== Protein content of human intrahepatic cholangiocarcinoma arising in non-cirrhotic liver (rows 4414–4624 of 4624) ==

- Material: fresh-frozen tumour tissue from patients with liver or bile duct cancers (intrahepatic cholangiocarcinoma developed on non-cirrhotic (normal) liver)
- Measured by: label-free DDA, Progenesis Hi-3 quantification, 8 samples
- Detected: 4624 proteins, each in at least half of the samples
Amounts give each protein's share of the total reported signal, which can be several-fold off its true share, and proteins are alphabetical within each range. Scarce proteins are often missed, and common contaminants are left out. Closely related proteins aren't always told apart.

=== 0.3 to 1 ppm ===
Acetoacetyl-CoA synthetase (AACS) [Q86V21]; Alpha-aminoadipic semialdehyde synthase, mitochondrial (AASS) [Q9UDR5]; ABC-type organic anion transporter ABCA8 (ABCA8) [O94911]; Lysosomal cobalamin transporter ABCD4 (ABCD4) [O14678]; Acyl-CoA-binding domain-containing protein 4 (ACBD4) [Q8NC06]; Prostatic acid phosphatase (ACP3) [P15309]; Acyl-coenzyme A synthetase ACSM1, mitochondrial (ACSM1) [Q08AH1]; Disintegrin and metalloproteinase domain-containing protein 8 (ADAM8) [P78325]; Ankyrin repeat and SAM domain-containing protein 1A (ANKS1A) [Q92625]; AP-5 complex subunit beta-1 (AP5B1) [Q2VPB7].
Apolipoprotein C-IV (APOC4) [P55056]; Brefeldin A-inhibited guanine nucleotide-exchange protein 3 (ARFGEF3) [Q5TH69]; Arfaptin-2 (ARFIP2) [P53365]; Rho GTPase-activating protein 35 (ARHGAP35) [Q9NRY4]; Serine-protein kinase ATM (ATM) [Q13315]; BRISC and BRCA1-A complex member 1 (BABAM1) [Q9NWV8]; BAG family molecular chaperone regulator 1 (BAG1) [Q99933]; Cholinesterase (BCHE) [P06276]; Butyrophilin subfamily 3 member A2 (BTN3A2) [P78410]; UPF0488 protein C8orf33 (C8orf33) [Q9H7E9].
Coiled-coil domain-containing protein 134 (CCDC134) [Q9H6E4]; Cell division cycle protein 27 homolog (CDC27) [P30260]; Cadherin-16 (CDH16) [O75309]; Protein CEBPZOS (CEBPZOS) [A8MTT3]; Ceramide synthase 5 (CERS5) [Q8N5B7]; MICOS complex subunit MIC25 (CHCHD6) [Q9BRQ6]; Chromodomain-helicase-DNA-binding protein 1 (CHD1) [O14646]; Chromogranin-A (CHGA) [P10645]; Carbohydrate sulfotransferase 13 (CHST13) [Q8NET6]; CKLF-like MARVEL transmembrane domain-containing protein 4 (CMTM4) [Q8IZR5].
Collagen alpha-2(V) chain (COL5A2) [P05997]; Collagen alpha-1(VII) chain (COL7A1) [Q02388]; COMM domain-containing protein 7 (COMMD7) [Q86VX2]; Carboxypeptidase A2 (CPA2) [P48052]; Inactive carboxypeptidase-like protein X2 (CPXM2) [Q8N436]; Cystathionine gamma-lyase (CTH) [P32929]; Cytochrome P450 2U1 (CYP2U1) [Q7Z449]; DENN domain-containing protein 4C (DENND4C) [Q5VZ89]; Diacylglycerol O-acyltransferase 2 (DGAT2) [Q96PD7]; D-glutamate cyclase, mitochondrial (DGLUCY) [Q7Z3D6].
Dehydrogenase/reductase SDR family member 9 (DHRS9) [Q9BPW9]; DnaJ homolog subfamily B member 14 (DNAJB14) [Q8TBM8]; DnaJ homolog subfamily B member 9 (DNAJB9) [Q9UBS3]; DNA (cytosine-5)-methyltransferase 3A (DNMT3A) [Q9Y6K1]; Dedicator of cytokinesis protein 8 (DOCK8) [Q8NF50]; Endonuclease/exonuclease/phosphatase family domain-containing protein 1 (EEPD1) [Q7L9B9]; Endosome/lysosome-associated apoptosis and autophagy regulator 1 (ELAPOR1) [Q6UXG2]; Ena/VASP-like protein (EVL) [Q9UI08]; Coagulation factor XII (F12) [P00748]; Coagulation factor IX (F9) [P00740].
Protein FAM91A1 (FAM91A1) [Q658Y4]; Fibronectin type III domain-containing protein 1 (FNDC1) [Q4ZHG4]; Extracellular matrix organizing protein FRAS1 (FRAS1) [Q86XX4]; Furin (FURIN) [P09958]; Frataxin, mitochondrial (FXN) [Q16595]; GTPase-activating protein and VPS9 domain-containing protein 1 (GAPVD1) [Q14C86]; Transcriptional repressor p66-beta (GATAD2B) [Q8WXI9]; GRIP and coiled-coil domain-containing protein 2 (GCC2) [Q8IWJ2]; Glutamate--cysteine ligase catalytic subunit (GCLC) [P48506]; Glycine N-acyltransferase-like protein 1 (GLYATL1) [Q969I3].
N-acetylglucosamine-1-phosphotransferase subunits alpha/beta (GNPTAB) [Q3T906]; Cell surface A33 antigen (GPA33) [Q99795]; Gasdermin-B (GSDMB) [Q8TAX9]; HLA class II histocompatibility antigen, DQ alpha 1 chain (HLA-DQA1) [P01909]; HLA class I histocompatibility antigen, alpha chain G (HLA-G) [P17693]; High mobility group protein 20A (HMG20A) [Q9NP66]; 3-hydroxy-3-methylglutaryl-coenzyme A reductase (HMGCR) [P04035]; Non-histone chromosomal protein HMG-14 (HMGN1) [P05114]; Interferon regulatory factor 6 (IRF6) [O14896]; Integrin beta-3 (ITGB3) [P05106].
Intersectin-1 (ITSN1) [Q15811]; Intermediate conductance calcium-activated potassium channel protein 4 (KCNN4) [O15554]; Neural cell adhesion molecule L1 (L1CAM) [P32004]; Leucine--tRNA ligase, mitochondrial (LARS2) [Q15031]; Probable D-lactate dehydrogenase, mitochondrial (LDHD) [Q86WU2]; Hepatic triacylglycerol lipase (LIPC) [P11150]; Protein LRATD2 (LRATD2) [Q96KN1]; Macoilin (MACO1) [Q8N5G2]; Melanoma-associated antigen 4 (MAGEA4) [P43358]; Ensconsin (MAP7) [Q14244].
Uncharacterized protein MISP3 (MISP3) [Q96FF7]; Stromelysin-2 (MMP10) [P09238]; Multimerin-1 (MMRN1) [Q13201]; CDK-activating kinase assembly factor MAT1 (MNAT1) [P51948]; M-phase phosphoprotein 8 (MPHOSPH8) [Q99549]; Mpv17-like protein (MPV17L) [Q2QL34]; Methylthioribose-1-phosphate isomerase (MRI1) [Q9BV20]; Maestro heat-like repeat-containing protein family member 1 (MROH1) [Q8NDA8]; Large ribosomal subunit protein mL66 (MRPS18A) [Q9NVS2]; Mucin-12 (MUC12) [Q9UKN1].
N-alpha-acetyltransferase 25, NatB auxiliary subunit (NAA25) [Q14CX7]; Nuclear autoantigenic sperm protein (NASP) [P49321]; Nucleolar protein 10 (NOL10) [Q9BSC4]; Nuclear valosin-containing protein-like (NVL) [O15381]; Nucleoredoxin (NXN) [Q6DKJ4]; Protein mono-ADP-ribosyltransferase PARP10 (PARP10) [Q53GL7]; 28 kDa heat- and acid-stable phosphoprotein (PDAP1) [Q13442]; PDZK1-interacting protein 1 (PDZK1IP1) [Q13113]; Retrotransposon-derived protein PEG10 (PEG10) [Q86TG7]; Phosphatidylinositol 3-kinase catalytic subunit type 3 (PIK3C3) [Q8NEB9].
Serine/threonine-protein kinase N1 (PKN1) [Q16512]; Phospholipase D2 (PLD2) [O14939]; DNA-directed RNA polymerase, mitochondrial (POLRMT) [O00411]; Serine/threonine-protein phosphatase 1 regulatory subunit 10 (PPP1R10) [Q96QC0]; Protein phosphatase 1 regulatory subunit 12C (PPP1R12C) [Q9BZL4]; Serine/threonine-protein phosphatase 6 regulatory subunit 2 (PPP6R2) [O75170]; Proteoglycan 4 (PRG4) [Q92954]; Mitochondrial ribonuclease P catalytic subunit (PRORP) [O15091]; Periodic tryptophan protein 2 homolog (PWP2) [Q15269]; Glycogen phosphorylase, muscle form (PYGM) [P11217].
Ras-related protein Rab-37 (RAB37) [Q96AX2]; Ral GTPase-activating protein subunit alpha-2 (RALGAPA2) [Q2PPJ7]; Putative RNA-binding protein 15B (RBM15B) [Q8NDT2]; Probable RNA-binding protein 19 (RBM19) [Q9Y4C8]; Regenerating islet-derived protein 4 (REG4) [Q9BYZ8]; Ribosomal oxygenase 2 (RIOX2) [Q8IUF8]; Ribosomal protein S6 kinase alpha-1 (RPS6KA1) [Q15418]; Protein RUFY3 (RUFY3) [Q7L099]; SEC14-like protein 2 (SEC14L2) [O76054]; Protein SERAC1 (SERAC1) [Q96JX3].
Shootin-1 (SHTN1) [A0MZ66]; Na(+)/dicarboxylate cotransporter 3 (SLC13A3) [Q8WWT9]; Solute carrier family 15 member 4 (SLC15A4) [Q8N697]; Thiamine transporter 2 (SLC19A3) [Q9BZV2]; Excitatory amino acid transporter 1 (SLC1A3) [P43003]; Zinc transporter ZIP4 (SLC39A4) [Q6P5W5]; Zinc transporter ZIP5 (SLC39A5) [Q6ZMH5]; Sodium/hydrogen exchanger 9 (SLC9A9) [Q8IVB4]; Schlafen family member 5 (SLFN5) [Q08AF3]; VPS10 domain-containing receptor SorCS2 (SORCS2) [Q96PQ0].
Syntaxin-17 (STX17) [P56962]; Switch-associated protein 70 (SWAP70) [Q9UH65]; Treacle protein (TCOF1) [Q13428]; Protein THEMIS2 (THEMIS2) [Q5TEJ8]; Transmembrane protein 51 (TMEM51) [Q9NW97]; Tetratricopeptide repeat protein 36 (TTC36) [A6NLP5]; TELO2-interacting protein 2 (TTI2) [Q6NXR4]; Alpha-tocopherol transfer protein (TTPA) [P49638]; Ubiquitin-like domain-containing CTD phosphatase 1 (UBLCP1) [Q8WVY7]; Ubiquitin carboxyl-terminal hydrolase 47 (USP47) [Q96K76].
Protein virilizer homolog (VIRMA) [Q69YN4]; von Willebrand factor A domain-containing protein 5A (VWA5A) [O00534]; 3'-5' RNA helicase YTHDC2 (YTHDC2) [Q9H6S0]; Zinc finger ZZ-type and EF-hand domain-containing protein 1 (ZZEF1) [O43149].

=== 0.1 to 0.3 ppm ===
ATP-binding cassette sub-family C member 2 (ABCC2) [Q92887]; ATP-binding cassette sub-family C member 9 (ABCC9) [O60706]; Probable imidazolonepropionase (AMDHD1) [Q96NU7]; Aspartate dehydrogenase domain-containing protein (ASPDH) [A6ND91]; ATP synthase mitochondrial F1 complex assembly factor 2 (ATPAF2) [Q8N5M1]; Biogenesis of lysosome-related organelles complex 1 subunit 3 (BLOC1S3) [Q6QNY0]; Bone morphogenetic protein receptor type-2 (BMPR2) [Q13873]; Bromodomain-containing protein 2 (BRD2) [P25440]; Hematopoietic progenitor cell antigen CD34 (CD34) [P28906]; Carboxy-terminal domain RNA polymerase II polypeptide A small phosphatase 1 (CTDSP1) [Q9GZU7].
Catenin delta-2 (CTNND2) [Q9UQB3]; Disheveled-associated activator of morphogenesis 2 (DAAM2) [Q86T65]; Probable ATP-dependent RNA helicase DDX60-like (DDX60L) [Q5H9U9]; ATP synthase subunit s, mitochondrial (DMAC2L) [Q99766]; Dedicator of cytokinesis protein 9 (DOCK9) [Q9BZ29]; Protein DOP1B (DOP1B) [Q9Y3R5]; Dihydropyrimidinase (DPYS) [Q14117]; Translation initiation factor eIF2B subunit epsilon (EIF2B5) [Q13144]; High affinity immunoglobulin epsilon receptor subunit gamma (FCER1G) [P30273]; Fibroblast growth factor receptor 2 (FGFR2) [P21802].
FHF complex subunit HOOK-interacting protein 2B (FHIP2B) [Q86V87]; Gigaxonin (GAN) [Q9H2C0]; Growth arrest-specific protein 6 (GAS6) [Q14393]; IQ motif and SEC7 domain-containing protein 1 (IQSEC1) [Q6DN90]; Intelectin-1 (ITLN1) [Q8WWA0]; LINE-1 retrotransposable element ORF1 protein (L1RE1) [Q9UN81]; Volume-regulated anion channel subunit LRRC8D (LRRC8D) [Q7L1W4]; Mediator of RNA polymerase II transcription subunit 24 (MED24) [O75448]; Condensin complex subunit 3 (NCAPG) [Q9BPX3]; Protein arginine methyltransferase NDUFAF7, mitochondrial (NDUFAF7) [Q7L592].
Ribosome biogenesis protein NOP53 (NOP53) [Q9NZM5]; Nitric oxide synthase 3 (NOS3) [P29474]; 4'-phosphopantetheine phosphatase (PANK4) [Q9NVE7]; Prominin-2 (PROM2) [Q8N271]; Protein PRRC2A (PRRC2A) [P48634]; RasGAP-activating-like protein 1 (RASAL1) [O95294]; RNA-binding protein 34 (RBM34) [P42696]; Sterile alpha motif domain-containing protein 9 (SAMD9) [Q5K651]; SWI/SNF-related matrix-associated actin-dependent regulator of chromatin subfamily A member 1 (SMARCA1) [P28370]; Sulfotransferase 1B1 (SULT1B1) [O43704].
Rho GTPase-activating protein SYDE1 (SYDE1) [Q6ZW31]; Tropomodulin-1 (TMOD1) [P28289]; Vacuolar protein sorting-associated protein 37B (VPS37B) [Q9H9H4]; Xaa-Pro aminopeptidase 3 (XPNPEP3) [Q9NQH7]; YTH domain-containing family protein 1 (YTHDF1) [Q9BYJ9]; Zinc finger and BTB domain-containing protein 20 (ZBTB20) [Q9HC78].

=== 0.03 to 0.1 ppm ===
Acyl-coenzyme A synthetase ACSM3, mitochondrial (ACSM3) [Q53FZ2]; Hydroxyacid-oxoacid transhydrogenase, mitochondrial (ADHFE1) [Q8IWW8]; Alanine--glyoxylate aminotransferase 2, mitochondrial (AGXT2) [Q9BYV1]; Aurora kinase B (AURKB) [Q96GD4]; Charged multivesicular body protein 4a (CHMP4A) [Q9BY43]; Metal transporter CNNM2 (CNNM2) [Q9H8M5]; Nondiscriminating glutamyl-tRNA synthetase EARS2, mitochondrial (EARS2) [Q5JPH6]; FYVE and coiled-coil domain-containing protein 1 (FYCO1) [Q9BQS8]; Interleukin-1 receptor antagonist protein (IL1RN) [P18510]; E3 ubiquitin-protein ligase NEDD4 (NEDD4) [P46934]; Perilipin-1 (PLIN1) [O60240]; Receptor-type tyrosine-protein phosphatase S (PTPRS) [Q13332]; Retinol dehydrogenase 5 (RDH5) [Q92781]; Alpha-N-acetylgalactosaminide alpha-2,6-sialyltransferase 1 (ST6GALNAC1) [Q9NSC7]; TBC1 domain family member 4 (TBC1D4) [O60343]; Targeting protein for Xklp2 (TPX2) [Q9ULW0]; Zinc finger FYVE domain-containing protein 26 (ZFYVE26) [Q68DK2].

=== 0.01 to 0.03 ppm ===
Ataxin-2-like protein (ATXN2L) [Q8WWM7]; ADP-ribose glycohydrolase MACROD1 (MACROD1) [Q9BQ69]; Solute carrier family 22 member 11 (SLC22A11) [Q9NSA0]; Structural maintenance of chromosomes protein 4 (SMC4) [Q9NTJ3].